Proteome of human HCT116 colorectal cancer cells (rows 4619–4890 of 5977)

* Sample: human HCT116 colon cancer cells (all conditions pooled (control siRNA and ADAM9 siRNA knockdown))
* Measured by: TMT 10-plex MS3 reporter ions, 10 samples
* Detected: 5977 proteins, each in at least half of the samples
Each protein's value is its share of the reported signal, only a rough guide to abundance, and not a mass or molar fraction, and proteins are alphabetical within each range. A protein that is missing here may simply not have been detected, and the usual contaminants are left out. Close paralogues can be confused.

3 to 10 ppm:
* ACSF2 Medium-chain acyl-CoA ligase ACSF2, mitochondrial
* AGFG2 Arf-GAP domain and FG repeat-containing protein 2
* AGPAT3 1-acyl-sn-glycerol-3-phosphate acyltransferase gamma
* AHCYL2 Adenosylhomocysteinase 3
* AIDA Axin interactor, dorsalization-associated protein
* AJUBA LIM domain-containing protein ajuba
* ALKBH1 Nucleic acid dioxygenase ALKBH1
* ANAPC10 Anaphase-promoting complex subunit 10
* ANGEL2 Protein angel homolog 2
* ANO10 Anoctamin-10
* ARHGAP21 Rho GTPase-activating protein 21
* ARHGAP26 Rho GTPase-activating protein 26
* ARIH2 E3 ubiquitin-protein ligase ARIH2
* ARL5B/ARL5A ADP-ribosylation factor-like protein 5B
* ARMCX4 Armadillo repeat-containing X-linked protein 4
* ASB6 Ankyrin repeat and SOCS box protein 6
* ATP11C Phospholipid-transporting ATPase IG
* B7Z481 cDNA FLJ54018, highly similar to PDZ and LIM domain protein 5
* BAG1 BAG family molecular chaperone regulator 1
* BBX HMG box transcription factor BBX
* BCL7C B-cell CLL/lymphoma 7 protein family member C
* BDH1 D-beta-hydroxybutyrate dehydrogenase, mitochondrial
* BMP2K BMP-2-inducible protein kinase
* BRD3 Bromodomain-containing protein 3
* BUD13 BUD13 homolog
* C11orf52 Uncharacterized protein C11orf52
* C14orf119 Uncharacterized protein C14orf119
* C18orf21 UPF0711 protein C18orf21
* C18orf32 UPF0729 protein C18orf32
* C2CD5 C2 domain-containing protein 5
* C8orf82 UPF0598 protein C8orf82
* CAMSAP2 Calmodulin-regulated spectrin-associated protein 2
* CANT1 Soluble calcium-activated nucleotidase 1
* CBX2 Chromobox protein homolog 2
* CBX6 Chromobox protein homolog 6
* CCDC7/ENOX1/MCM10 Coiled-coil domain-containing protein 7
* CCNB1 G2/mitotic-specific cyclin-B1
* CD55 Complement decay-accelerating factor
* CDA Cytidine deaminase
* CDC23 Cell division cycle protein 23 homolog
* CDC42BPG Serine/threonine-protein kinase MRCK gamma
* CDC42EP1 Cdc42 effector protein 1
* CDCA3 Cell division cycle-associated protein 3
* CDK16 Cyclin-dependent kinase 16
* CDK5 Cyclin-dependent kinase 5
* CENPU Centromere protein U
* CEP170B Centrosomal protein of 170 kDa protein B
* CEP97 Centrosomal protein of 97 kDa
* CETN3 Centrin-3
* CHAF1B Chromatin assembly factor 1 subunit B
* CHD7 Chromodomain-helicase-DNA-binding protein 7
* CHEK2 Serine/threonine-protein kinase Chk2
* COG7 Conserved oligomeric Golgi complex subunit 7
* COMMD4 COMM domain-containing protein 4
* COQ5 2-methoxy-6-polyprenyl-1,4-benzoquinol methylase, mitochondrial
* COQ7 NADPH-dependent 3-demethoxyubiquinone 3-hydroxylase, mitochondrial
* CTIF CBP80/20-dependent translation initiation factor
* CXorf38 Uncharacterized protein CXorf38
* CYB561 Transmembrane ascorbate-dependent reductase CYB561
* CYFIP2 Cytoplasmic FMR1-interacting protein 2
* DDX59 Probable ATP-dependent RNA helicase DDX59
* DHRS3 Short-chain dehydrogenase/reductase 3
* DIP2C Disco-interacting protein 2 homolog C
* DIS3L DIS3-like exonuclease 1
* DNMT3B DNA (cytosine-5)-methyltransferase 3B
* DPYSL4 Dihydropyrimidinase-related protein 4
* DUSP23 Dual specificity protein phosphatase 23
* EAPP E2F-associated phosphoprotein
* EEF2K Eukaryotic elongation factor 2 kinase
* ELF3 ETS-related transcription factor Elf-3
* EPHA1 Ephrin type-A receptor 1
* EPHB2 Ephrin type-B receptor 2
* ERAP1 Endoplasmic reticulum aminopeptidase 1
* ERCC6 DNA excision repair protein ERCC-6
* FAAH Fatty-acid amide hydrolase 1
* FAM241A Uncharacterized protein FAM241A
* FAM76A Protein FAM76A
* FARP1 FERM, ARHGEF and pleckstrin domain-containing protein 1
* FBRS Probable fibrosin-1
* FBXL16 F-box/LRR-repeat protein 16
* FBXL6 F-box/LRR-repeat protein 6
* FBXO38 F-box only protein 38
* FHL3 Four and a half LIM domains protein 3
* FOXC1 Forkhead box protein C1
* FUT8 Alpha-(1,6)-fucosyltransferase
* GFER FAD-linked sulfhydryl oxidase ALR
* GMEB1 Glucocorticoid modulatory element-binding protein 1
* GNG7 Guanine nucleotide-binding protein G(I)/G(S)/G(O) subunit gamma-7
* GOLIM4 Golgi integral membrane protein 4
* GOSR2 Golgi SNAP receptor complex member 2
* GPCPD1 Glycerophosphocholine phosphodiesterase GPCPD1
* GPN1 GPN-loop GTPase 1
* GSDME Gasdermin-E
* GTPBP3 5-taurinomethyluridine-[tRNA] synthase subunit GTPB3, mitochondrial
* HAUS2 HAUS augmin-like complex subunit 2
* HAX1 HCLS1-associated protein X-1
* HECTD3 E3 ubiquitin-protein ligase HECTD3
* HELLS Lymphoid-specific helicase
* HLA-E HLA class I histocompatibility antigen, alpha chain E
* HMGCS1 Hydroxymethylglutaryl-CoA synthase, cytoplasmic
* HS2ST1 Heparan sulfate 2-O-sulfotransferase 1
* HYDIN Hydrocephalus-inducing protein homolog
* IFI35 Interferon-induced 35 kDa protein
* IGSF8 Immunoglobulin superfamily member 8
* INCENP Inner centromere protein
* IRS1 Insulin receptor substrate 1
* ISOC2 Isochorismatase domain-containing protein 2
* ITFG1 T-cell immunomodulatory protein
* ITGB5 Integrin beta-5
* ITPKA Inositol-trisphosphate 3-kinase A
* JCAD Junctional cadherin 5-associated protein
* JMJD1C Probable JmjC domain-containing histone demethylation protein 2C
* KANK2 KN motif and ankyrin repeat domain-containing protein 2
* KCMF1 E3 ubiquitin-protein ligase KCMF1
* KCTD9 BTB/POZ domain-containing protein KCTD9
* KDM4B Lysine-specific demethylase 4B
* KDM5A Lysine-specific demethylase 5A
* KEAP1 Kelch-like ECH-associated protein 1
* KIF14 Kinesin-like protein KIF14
* KIF22 Kinesin-like protein KIF22
* KIFAP3 Kinesin-associated protein 3
* KYAT1 Kynurenine--oxoglutarate transaminase 1
* L3MBTL2 Lethal(3)malignant brain tumor-like protein 2
* LDAH Lipid droplet-associated hydrolase
* LENG1 Leukocyte receptor cluster member 1
* LMAN2L VIP36-like protein
* LRRC8A Volume-regulated anion channel subunit LRRC8A
* LYSMD2 LysM and putative peptidoglycan-binding domain-containing protein 2
* LZTR1 Leucine-zipper-like transcriptional regulator 1
* MAN1A2 Mannosyl-oligosaccharide 1,2-alpha-mannosidase IB
* MAP3K7 Mitogen-activated protein kinase kinase kinase 7
* MCRS1 Microspherule protein 1
* MED31 Mediator of RNA polymerase II transcription subunit 31
* MICAL1 [F-actin]-monooxygenase MICAL1
* MICAL3 [F-actin]-monooxygenase MICAL3
* MIEN1 Migration and invasion enhancer 1
* MKRN2 E3 ubiquitin-protein ligase makorin-2
* MMAB Corrinoid adenosyltransferase MMAB
* MMS22L Protein MMS22-like
* MOCS3 Adenylyltransferase and sulfurtransferase MOCS3
* MON1A Vacuolar fusion protein MON1 homolog A
* MPG DNA-3-methyladenine glycosylase
* MSI1 RNA-binding protein Musashi homolog 1
* MTARC2 Mitochondrial amidoxime reducing component 2
* MTFR1L Mitochondrial fission regulator 1-like
* MTHFSD Methenyltetrahydrofolate synthase domain-containing protein
* MTMR1 Phosphatidylinositol-3-phosphate phosphatase MTMR1
* MTMR2 Phosphatidylinositol-3,5-bisphosphate 3-phosphatase MTMR2
* N4BP1 NEDD4-binding protein 1
* NAV1 Neuron navigator 1
* NCK2 Cytoplasmic protein NCK2
* NEIL2 Endonuclease 8-like 2
* NFIA Nuclear factor 1 A-type
* NFRKB Nuclear factor related to kappa-B-binding protein
* NKTR NK-tumor recognition protein
* NMNAT1 Nicotinamide/nicotinic acid mononucleotide adenylyltransferase 1
* NOMO1 BOS complex subunit NOMO1
* NPC2 NPC intracellular cholesterol transporter 2
* NR2C2AP Nuclear receptor 2C2-associated protein
* NSMCE1 Non-structural maintenance of chromosomes element 1 homolog
* NSUN4 5-cytosine rRNA methyltransferase NSUN4
* OMA1 Metalloendopeptidase OMA1, mitochondrial
* OPA3 Optic atrophy 3 protein
* OSBPL5 Oxysterol-binding protein-related protein 5
* PAFAH2 Platelet-activating factor acetylhydrolase 2, cytoplasmic
* PALM3 Paralemmin-3
* PALS1 Protein PALS1
* PARG Poly(ADP-ribose) glycohydrolase
* PARP14 Protein mono-ADP-ribosyltransferase PARP14
* PDCD2L Programmed cell death protein 2-like
* PDK1 [Pyruvate dehydrogenase (acetyl-transferring)] kinase isozyme 1, mitochondrial
* PHF21A PHD finger protein 21A
* PHF8 Histone lysine demethylase PHF8
* PIBF1 Progesterone-induced-blocking factor 1
* PIP4P1 Type 1 phosphatidylinositol 4,5-bisphosphate 4-phosphatase
* PLAU Urokinase-type plasminogen activator
* PLAUR Urokinase plasminogen activator surface receptor
* PLCD1 1-phosphatidylinositol 4,5-bisphosphate phosphodiesterase delta-1
* PLPP2 Phospholipid phosphatase 2
* PMF1 Polyamine-modulated factor 1
* POLE2 DNA polymerase epsilon subunit 2
* POLR1F DNA-directed RNA polymerase I subunit RPA43
* POLR2M DNA-directed RNA polymerase II subunit GRINL1A
* POLR3H DNA-directed RNA polymerase III subunit RPC8
* POMGNT1 Protein O-linked-mannose beta-1,2-N-acetylglucosaminyltransferase 1
* PPP3CB Serine/threonine-protein phosphatase 2B catalytic subunit beta isoform
* PRKAB1 5'-AMP-activated protein kinase subunit beta-1
* PRKCI Protein kinase C iota type
* PRKD2 Serine/threonine-protein kinase D2
* PTBP3 Polypyrimidine tract-binding protein 3
* PYCR3 Pyrroline-5-carboxylate reductase 3
* R3HDM4 R3H domain-containing protein 4
* RAB8B Ras-related protein Rab-8B
* RABGAP1 Rab GTPase-activating protein 1
* RABGEF1 Rab5 GDP/GTP exchange factor
* RAD9A Cell cycle checkpoint control protein RAD9A
* RBBP9 Serine hydrolase RBBP9
* RBM18 Probable RNA-binding protein 18
* RBMS1 RNA-binding motif, single-stranded-interacting protein 1
* RBPMS RNA-binding protein with multiple splicing
* RBSN Rabenosyn-5
* RHOB Rho-related GTP-binding protein RhoB
* RNF25 E3 ubiquitin-protein ligase RNF25
* RPS6KA4 Ribosomal protein S6 kinase alpha-4
* RTF1 RNA polymerase-associated protein RTF1 homolog
* S100A2 Protein S100-A2
* SAMD9 Sterile alpha motif domain-containing protein 9
* SBF2 Myotubularin-related protein 13
* SCAP Sterol regulatory element-binding protein cleavage-activating protein
* SEPTIN6 Septin-6
* SEPTIN8 Septin-8
* SEZ6L2 Seizure 6-like protein 2
* SH2D4A SH2 domain-containing protein 4A
* SHROOM2 Protein Shroom2
* SIGIRR Single Ig IL-1-related receptor
* SIL1 Nucleotide exchange factor SIL1
* SIRT7 NAD-dependent protein deacetylase sirtuin-7
* SLC1A4 Neutral amino acid transporter A
* SLC35F6 Solute carrier family 35 member F6
* SOAT1 Sterol O-acyltransferase 1
* SOX9 Transcription factor SOX-9
* SPC25 Kinetochore protein Spc25
* SPG21 Maspardin
* STAT6 Signal transducer and activator of transcription 6
* STBD1 Starch-binding domain-containing protein 1
* STEAP3 Metalloreductase STEAP3
* STIM2 Stromal interaction molecule 2
* STMN3 Stathmin-3
* STX16 Syntaxin-16
* SUSD2 Sushi domain-containing protein 2
* TACO1 Translational activator of cytochrome c oxidase 1
* TAF9B Transcription initiation factor TFIID subunit 9B
* TAMM41 Phosphatidate cytidylyltransferase, mitochondrial
* TAP2 Antigen peptide transporter 2
* TECPR2 Tectonin beta-propeller repeat-containing protein 2
* TJAP1 Tight junction-associated protein 1
* TMEM115 Transmembrane protein 115
* TMEM168 Transmembrane protein 168
* TNIK TRAF2 and NCK-interacting protein kinase
* TOP3A DNA topoisomerase 3-alpha
* TP53I3 Quinone oxidoreductase PIG3
* TRAPPC6B Trafficking protein particle complex subunit 6B
* TRIM3 Tripartite motif-containing protein 3
* TRIM5 Tripartite motif-containing protein 5
* TRIM65 E3 ubiquitin-protein ligase TRIM65
* TRIO Triple functional domain protein
* TRMT61A tRNA (adenine(58)-N(1))-methyltransferase catalytic subunit TRMT61A
* TRPC4AP Short transient receptor potential channel 4-associated protein
* TRPM4 Transient receptor potential cation channel subfamily M member 4
* TSEN15 tRNA-splicing endonuclease subunit Sen15
* TSPYL2 Testis-specific Y-encoded-like protein 2
* TTI1 TELO2-interacting protein 1 homolog
* UBAP1 Ubiquitin-associated protein 1
* UQCC2 Ubiquinol-cytochrome c reductase complex assembly factor 2
* VARS2 Valine--tRNA ligase, mitochondrial
* VEZF1 Vascular endothelial zinc finger 1
* VPS13D Intermembrane lipid transfer protein VPS13D
* WASHC4 WASH complex subunit 4
* WRAP53 Telomerase Cajal body protein 1
* WWTR1 WW domain-containing transcription regulator protein 1
* YIPF6 Protein YIPF6
* ZC3H8 Zinc finger CCCH domain-containing protein 8
* ZCCHC17 Zinc finger CCHC domain-containing protein 17
* ZCCHC7 Zinc finger CCHC domain-containing protein 7
* ZDHHC5 Palmitoyltransferase ZDHHC5
* ZFP91 E3 ubiquitin-protein ligase ZFP91
* ZFYVE19 Abscission/NoCut checkpoint regulator
* ZNF148 Zinc finger protein 148
* ZNF598 E3 ubiquitin-protein ligase ZNF598
* ZNF644 Zinc finger protein 644
* ZYG11B Protein zyg-11 homolog B

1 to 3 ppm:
* XIAP E3 ubiquitin-protein ligase XIAP